Title: Il3 Interleukin-3, Mus musculus

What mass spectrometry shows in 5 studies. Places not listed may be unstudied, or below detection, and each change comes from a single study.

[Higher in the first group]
- CD3/CD28 activation for 24 h vs non-stimulated, empty vector [primary CD4+ T cells from mice transduced with an empty vector]: quantified only in Control 24 h (n=4)
- CD3/CD28 activation for 48 h vs non-stimulated, empty vector [primary CD4+ T cells from mice transduced with an empty vector]: quantified only in Control 48 h (n=4)
- Icam1 knockout vs control sgRNA, 24 h CD3 stimulation [CD8 T cells from OT-I/Cas9 mice, expanded in culture and re-stimulated with CD3 antibody]: 2.2-fold (n=3)
- 4.5 h anti-CD3 restimulation vs IL-2 only, Usp30 knockout [in vitro activated cytotoxic T lymphocytes from mouse, maintained in IL-2]: quantified only in KO TCR 4.5 h (n=4)
- TCR restimulation (4 h) vs unstimulated [cytotoxic CD8+ T cells (CTL) generated in culture from P14 TCR-transgenic mouse lymphocytes]: quantified only in TCR 4 h (n=3)
- anti-CD3 restimulation (4.5 h) vs IL-2 maintained unstimulated, both untreated [mouse cytotoxic T lymphocytes (CD8+ effector T cells) expanded in culture]: 22-fold (n=4)
- anti-CD3 stimulation (4 h) vs unstimulated, both with DMSO [in vitro-differentiated OT-I effector cytotoxic T lymphocytes from mouse splenocytes]: 40000-fold (n=4)

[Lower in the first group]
- FOXK1 overexpression vs empty vector, both activated with CD3/CD28 for 48 h [primary CD4+ T cells from mice transduced with a Foxk1 vector vs primary CD4+ T cells from mice transduced with an empty vector]: 1.6-fold (n=4)
- Usp30 knockout vs wild type, both restimulated with anti-CD3 for 4.5 h [in vitro activated cytotoxic T lymphocytes from mouse, maintained in IL-2]: 2.6-fold (n=4)
- MEK inhibitor PD184252 vs vehicle, both TCR stimulated for 4 h [secreted proteins in serum-free culture supernatant of in vitro activated and expanded CD8+ cytotoxic T cells (CTL) from P14 TCR-transgenic mice]: 31-fold (n=3)
- PDK1 inhibitor vs vehicle, both TCR stimulated for 4 h [secreted proteins in serum-free culture supernatant of in vitro activated and expanded CD8+ cytotoxic T cells (CTL) from P14 TCR-transgenic mice]: 140-fold (n=3)
- doxycycline (4.5 h) vs untreated, both restimulated with anti-CD3 [mouse cytotoxic T lymphocytes (CD8+ effector T cells) expanded in culture]: 30-fold (n=4)